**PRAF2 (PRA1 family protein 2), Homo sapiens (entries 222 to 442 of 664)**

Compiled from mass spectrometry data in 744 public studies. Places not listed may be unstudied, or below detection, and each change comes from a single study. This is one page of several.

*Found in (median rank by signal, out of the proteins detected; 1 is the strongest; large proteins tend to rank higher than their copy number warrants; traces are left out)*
- skeletal muscle fibers; #1600 of 3200 (1 study)
- pericytes; #2300 of 6500 (1 study)
- macrophages; #1800 of 3600 (2 studies, 1100 to 2400)
- brain microvascular endothelial cells; #2000 of 4900 (5 studies, 1400 to 2500)
- LNCaP cells; #2300 of 6300 (5 studies, 1600 to 3800)
- myospheres; #1500 of 2500 (1 study)
- melanoma; #2500 of 7300 (3 studies, 1200 to 2900)
- kidney organoids; #1800 of 3800 (2 studies, 1800 to 1900)
- placenta barrier model; #2500 of 7000 (1 study)
- cortical organoids; #2200 of 5500 (2 studies, 1500 to 2900)
- SW480 cells; #2500 of 6900 (5 studies, 1100 to 4100)
- U251 cells; #2200 of 5400 (3 studies, 1700 to 3500)
- HEK293T cells; #2300 of 6000 (24 studies, middle half 1600 to 2800)
- T cells; #2000 of 4400 (5 studies, 700 to 3100)
- mesenchymal stem cells; #2400 of 6300 (3 studies, 190 to 3100)
- iPSC-derived microglia; #2100 of 5000 (2 studies, 1800 to 2400)
- MOLT-4 cells; #2300 of 6100 (1 study)
- rectal cancer; #1900 of 4000 (1 study)
- ovarian carcinoma; #2000 of 4400 (1 study)
- skin mast cells; #1600 of 2900 (1 study)
- RD cells; #2600 of 7700 (2 studies, 2600 to 2700)
- JHOC-5 cells; #2500 of 6900 (2 studies, 2100 to 2900)
- leukemic stem/progenitor cells; #2700 of 7800 (1 study)
- neural stem cell spheroids; #1600 of 2600 (1 study)
- T-REx-293 cells; #2600 of 7100 (2 studies, 1700 to 3400)
- iPSC-derived neural cells; #2800 of 8300 (1 study)
- myoblasts (Homo sapiens with Zika virus); #1800 of 3300 (1 study)
- prostate cancer cells; #2800 of 8400 (2 studies, 2400 to 3200)
- fibroblastic foci; #1600 of 2700 (1 study)
- myoblasts; #1800 of 3400 (1 study)
- iPSC-derived neuronal cells; #2700 of 7600 (1 study)
- RH36 cells; #2000 of 4300 (1 study)
- EA.hy926 cells; #2800 of 7900 (2 studies, 2700 to 2800)
- retina; #2000 of 4100 (2 studies, 1300 to 2700)
- N/TERT-1 keratinocytes; #2600 of 6900 (1 study)
- craniopharyngioma; #1900 of 3600 (1 study)
- T47D cells; #2400 of 5900 (3 studies, 1400 to 3300)
- liver metastasis; #2600 of 7000 (1 study)
- BLM cells; #2800 of 7700 (1 study)
- heart; #2100 of 4300 (2 studies, 1600 to 2500)
- DLD-1 cells; #2800 of 7800 (4 studies, 1900 to 3600)
- SK-N-SH cells (Homo sapiens with Japanese encephalitis virus); #1800 of 3200 (1 study)
- urinary bladder; #2100 of 4600 (1 study)
- LN-229 cells; #1700 of 2900 (1 study)
- pericytes (Homo sapiens with Human immunodeficiency virus 1 with Severe acute respiratory syndrome coronavirus 2); #2500 of 6500 (1 study)
- Hs 578T cells; #2400 of 5800 (1 study)
- NCI-H2030 cells; #2400 of 5600 (2 studies, 1700 to 3100)
- neutrophils; #2300 of 5000 (1 study)
- H441 cells; #2800 of 7700 (2 studies, 2600 to 3000)
- left ventricle; #2500 of 6200 (3 studies, 2300 to 2900)
- liver; #2300 of 5100 (8 studies, middle half 2100 to 2700)
- IMR-32 cells; #1800 of 3200 (1 study)
- SK-N-SH cells (Homo sapiens with West Nile virus); #1800 of 3200 (1 study)
- prefrontal cortex; #3000 of 8500 (1 study)
- A549 cells (Homo sapiens with Influenza A virus); #3000 of 8600 (3 studies, 1300 to 4600)
- carotid atherosclerotic plaque; #2200 of 4400 (1 study)
- hepatocyte-like cells; #1900 of 3300 (1 study)
- pluripotent stem cells; #2500 of 5600 (1 study)
- intracellular in epithelial cells (Pseudomonas aeruginosa with Homo sapiens); #2100 of 4200 (1 study)
- adrenal medulla; #1600 of 2400 (1 study)
- NIH:OVCAR-3 cells; #2300 of 4900 (1 study)
- iPSC-derived cardiomyocytes; #2600 of 6400 (4 studies, 1000 to 4200)
- PL-21 cells; #2500 of 5700 (1 study)
- Ramos cells; #2400 of 5400 (2 studies, 840 to 4000)
- SUM159PT cells; #2500 of 5600 (5 studies, 1800 to 3100)
- HT-1080 cells; #2700 of 6600 (4 studies, 1100 to 3000)
- MIA PaCa-2 cells; #2600 of 6100 (7 studies, 1900 to 5300)
- MEG-01 cells; #2900 of 7300 (2 studies, 2500 to 3200)
- premotor cortex; #2000 of 3700 (1 study)
- kidney tubular epithelial cells; #3200 of 9200 (1 study)
- COR-L24 cells; #3100 of 8500 (1 study)
- BJ-5ta cells; #2700 of 6400 (1 study)
- choroid plexus organoids; #2700 of 6300 (1 study)
- induced pluripotent stem cells; #3000 of 7800 (5 studies, 2600 to 4300)
- adipose tissue mast cells; #1900 of 3000 (1 study)
- SF188 cells; #1800 of 2800 (1 study)
- pericytes (Homo sapiens with Severe acute respiratory syndrome coronavirus 2); #2800 of 6500 (1 study)
- pancreatic cancer cells; #2600 of 5900 (2 studies, 2500 to 2800)
- DKFZ-BT40 cells; #2600 of 5600 (1 study)
- induced regulatory T cells; #2000 of 3500 (1 study)
- skeletal muscle; #2200 of 4200 (3 studies, 2100 to 3000)
- bone marrow stromal stem cells; #2100 of 3700 (1 study)
- KGN cells; #2200 of 4100 (3 studies, 1100 to 2600)
- spleen; #2000 of 3200 (1 study)
- KYSE-270 cells; #3200 of 8300 (1 study)
- tumor pericytes; #2600 of 5600 (1 study)
- hESC-derived organoids; #3000 of 7200 (1 study)
- brown adipocytes; #2000 of 3100 (1 study)
- HFF cells infected with parasites (Toxoplasma gondii with Homo sapiens); #2300 of 4000 (1 study)
- pancreatic duct-like organoids; #2600 of 5200 (2 studies, 1800 to 3500)
- kidney; #2400 of 4200 (2 studies, 2000 to 2700)
- breast; #2800 of 5900 (3 studies, 670 to 3000)
- placental villi; #2100 of 3200 (1 study)
- HPNE cells; #2600 of 4900 (1 study)
- activated CD4+ T cells; #2200 of 3400 (1 study)
- Ewing sarcoma xenograft tumors (Homo sapiens with Mus musculus); #2800 of 5600 (1 study)
- A431 cells; #3300 of 7900 (3 studies, 2100 to 3600)
- honeycomb cyst airway; #2200 of 3500 (1 study)
- cultured cancer cells; #3400 of 8300 (1 study)
- MRC-5 cells; #2200 of 3500 (3 studies, 780 to 3300)
- ovarian tumor; #3200 of 7300 (3 studies, 2000 to 3700)
- dermal microvascular endothelial cells; #3100 of 6700 (2 studies, 2100 to 4100)
- HK-2 cells; #2500 of 4600 (2 studies, 2300 to 2800)
- MV4-11 cells; #3200 of 7400 (3 studies, 2100 to 4700)
- PSN1 cells; #3500 of 8900 (1 study)
- CD3+ T cells; #2100 of 3100 (1 study)
- A2780 cells; #3200 of 7300 (3 studies, 1600 to 3600)
- placental villi (Homo sapiens with Zika virus); #2100 of 3200 (1 study)
- iPSC-derived astrocytes (Homo sapiens with JC polyomavirus); #3300 of 7600 (1 study)
- pancreatic neuroendocrine neoplasm; #3200 of 7000 (1 study)
- testis; #2400 of 3900 (2 studies, 750 to 4000)
- GAMG cells; #3200 of 7000 (2 studies, 3100 to 3200)
- SK-N-SH cells (Homo sapiens with Severe acute respiratory syndrome coronavirus 2); #2600 of 4600 (1 study)
- RCC4 cells; #3000 of 6300 (1 study)
- AMO-1 cells; #2800 of 5300 (1 study)
- A549 cells (Homo sapiens with Influenza B virus); #2800 of 5300 (1 study)
- OVCAR-3 cells; #3600 of 8700 (2 studies, 2500 to 4600)
- skull; #2200 of 3300 (1 study)
- UT-7 cells; #3000 of 5900 (1 study)
- lung tumor; #3200 of 6600 (3 studies, 950 to 3200)
- MCF10A cells; #2700 of 4900 (6 studies, 1100 to 4000)
- midbrain organoids; #3100 of 6300 (1 study)
- myocardium; #3000 of 6000 (1 study)
- A673 cells; #3000 of 5900 (2 studies, 2700 to 3300)
- OV81.2 cells; #3400 of 7200 (1 study)
- intermediate monocytes; #2500 of 4100 (1 study)
- enteroids; #3200 of 6300 (1 study)
- Calu-3 cells; #3400 of 7400 (2 studies, 3300 to 3500)
- RPTEC/TERT1 cells; #2500 of 4000 (1 study)
- skin organoid epidermis; #3400 of 7100 (1 study)
- hepatocytes; #2700 of 4600 (2 studies, 2500 to 3000)
- SK-N-BE(2) cells (Homo sapiens with Human alphaherpesvirus 3); #3000 of 5600 (1 study)
- SKOV3-IP1 cells; #3200 of 6300 (1 study)
- A549 cells (Homo sapiens with Human adenovirus C serotype 5); #3000 of 5600 (1 study)
- CD34+ bone marrow cells; #2600 of 4100 (1 study)
- A1847 cells; #2700 of 4400 (1 study)
- A549-ACE2 cells (Homo sapiens with Severe acute respiratory syndrome-related coronavirus); #2900 of 4800 (1 study)
- HFFF-TERT fibroblasts; #3100 of 5700 (1 study)
- OCI-AML3 cells; #3000 of 5200 (2 studies)
- foreskin fibroblasts; #3000 of 5100 (2 studies, 2000 to 4000)
- retinal pigment epithelium; #3500 of 7100 (1 study)
- SK-MEL-28 cells; #4300 of 11000 (1 study)
- blood neutrophils; #2700 of 4100 (3 studies, 1800 to 3100)
- THP-1 macrophages; #3200 of 5600 (2 studies, 3000 to 3300)
- HUVEC-CS cells; #3300 of 5900 (1 study)
- MCF7 and T47D cells; #3700 of 7400 (1 study)
- AML blasts; #3300 of 5800 (2 studies, 3200 to 3400)
- Calu-3 cells (Homo sapiens with Severe acute respiratory syndrome coronavirus 2); #3700 of 7400 (3 studies, 3600 to 4300)
- iPSC-derived macrophages; #4100 of 9100 (1 study)
- HFFF-TERT fibroblasts (Homo sapiens with Vaccinia virus); #3300 of 5800 (1 study)
- OKF6/TERT1 cells; #2800 of 4100 (1 study)
- Huh7 cells; #3800 of 7800 (6 studies, 820 to 5600)
- AML cells; #3400 of 6000 (3 studies, 3000 to 4000)
- LP-1 cells; #3900 of 8100 (1 study)
- MRC-5 cells (Homo sapiens with Simian adenovirus Y25 with Severe acute respiratory syndrome coronavirus 2); #3400 of 5900 (1 study)
- bone marrow plasma cells; #2800 of 3900 (1 study)
- endometrium; #2800 of 4000 (1 study)
- HCT116 cells; #3500 of 6300 (15 studies, middle half 2900 to 4100)
- synovial membrane; #3700 of 7000 (1 study)
- mesangial cells; #3700 of 6800 (1 study)
- intestinal epithelial cell monolayers; #3300 of 5500 (1 study)
- peripheral blood leukocytes; #2800 of 4100 (1 study)
- HCT-15 cells; #3400 of 5900 (2 studies)
- head and neck squamous cell carcinoma tumor; #4300 of 9200 (1 study)
- pancreatic tumor; #4100 of 8200 (2 studies, 3200 to 5000)
- MelJuSo cells; #3200 of 5000 (2 studies, 2000 to 4500)
- iPS cells; #3900 of 7100 (2 studies, 2900 to 4900)
- bladder cancer cell lines; #3200 of 4900 (1 study)
- lymphoma cell lines; #4400 of 9100 (1 study)
- intestinal organoid monolayers (Homo sapiens with microbial community); #3700 of 6300 (1 study)
- NT2-D1 cells; #3200 of 4800 (1 study)
- iPSC-derived cardiac cells; #3900 of 6800 (1 study)
- A549-ACE2 cells; #3600 of 5700 (1 study)
- LS180 cells; #5000 of 11000 (1 study)
- naive T cells; #3500 of 5400 (1 study)
- embryoid bodies; #3300 of 4700 (1 study)
- cancer cell lines; #3900 of 6600 (1 study)
- WM239A cells; #4100 of 7200 (1 study)
- embryonic stem cells; #4400 of 8100 (4 studies, 1800 to 6700)
- interventricular septum; #3600 of 5400 (1 study)
- Merkel cell carcinoma xenograft tumor (Homo sapiens with Mus musculus); #5000 of 11000 (1 study)
- monocyte-derived macrophages; #3800 of 5800 (2 studies, 3700 to 3800)
- 293T cells; #4300 of 7600 (1 study)
- PNT1A cells; #3600 of 5300 (1 study)
- HEL cells; #3700 of 5500 (1 study)
- 293T cells (Homo sapiens with Severe acute respiratory syndrome coronavirus 2); #4400 of 7600 (1 study)
- metastatic pancreatic ductal adenocarcinoma tumor; #4200 of 7000 (1 study)
- SK-BR-3 cells; #3800 of 5700 (2 studies, 3700 to 3900)
- CD34+ hematopoietic stem/progenitor cells; #4200 of 7000 (1 study)
- low-grade serous ovarian carcinoma cell lines; #3800 of 5500 (1 study)
- 1321N1 cells; #5300 of 11000 (1 study)
- A549-ACE2 cells (Homo sapiens with Severe acute respiratory syndrome coronavirus 2); #3900 of 5700 (1 study)
- HFFF-TERT fibroblasts (Homo sapiens with Human betaherpesvirus 5); #4100 of 6200 (1 study)
- SU.86.86 cells; #4700 of 7900 (1 study)
- tumor; #4200 of 6200 (1 study)
- A549-hACE2 cells; #4300 of 6700 (1 study)
- A549-hACE2 cells (Homo sapiens with Severe acute respiratory syndrome coronavirus 2); #4300 of 6700 (1 study)
- giant cell tumor of bone cells; #4400 of 7000 (1 study)
- 1BR3-hTERT cells; #4600 of 7400 (1 study)
- heart left ventricle; #4400 of 6800 (2 studies, 3600 to 5200)
- OECM-1 cells; #4400 of 6700 (1 study)
- kidney cortex; #4300 of 6200 (1 study)
- T-ALL cells; #4700 of 7500 (1 study)
- MDA-MB-468 cells; #5100 of 8800 (2 studies, 4600 to 5700)
- fibroblasts (Homo sapiens with human cytomegalovirus); #4500 of 6600 (1 study)
- K029A cells; #4400 of 6300 (1 study)
- iPSC-derived retinal pigment epithelium; #4800 of 7600 (1 study)
- LPS141 cells; #5000 of 8200 (1 study)
- mammary xenograft tumor (Homo sapiens with Mus musculus); #5100 of 8100 (1 study)
- BT-20 cells; #5100 of 8100 (1 study)
- U937 cells; #4800 of 7300 (1 study)
- A-498 cells; #4900 of 7400 (1 study)
- gastric cancer cell lines; #4900 of 7500 (1 study)
- organotypic epidermis; #4700 of 6700 (1 study)
- microglia; #4900 of 7200 (1 study)
- D283 Med cells; #6000 of 9600 (1 study)
- trophectoderm-like cells; #5800 of 8600 (1 study)

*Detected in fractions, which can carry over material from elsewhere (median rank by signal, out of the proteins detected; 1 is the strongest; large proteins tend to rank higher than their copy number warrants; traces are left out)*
- glioblastoma cells, mitochondria-associated membranes; #190 of 7500 (1 study)
- MDA-MB-231 cells, membranes; #160 of 4300 (1 study)
- NB-EBC1 cells, plasma membrane; #190 of 5000 (1 study)
- SH-SY5Y cells, plasma membrane; #260 of 4600 (1 study)